**At4g10280 (RmlC-like cupins superfamily protein), Arabidopsis thaliana**

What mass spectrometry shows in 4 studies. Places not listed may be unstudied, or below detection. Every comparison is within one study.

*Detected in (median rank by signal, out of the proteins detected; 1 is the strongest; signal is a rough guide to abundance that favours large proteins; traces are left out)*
* root | no. 3400 of 7800 (2 studies, 2900 to 3900)
* seedling | no. 2900 of 5400 (3 studies, 2600 to 3400)

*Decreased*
* 10 mM KNO3 vs 1 mM KNO3, in Col-0 wild type [roots of 11-day-old Arabidopsis thaliana seedlings]: 1.6-fold (n=4)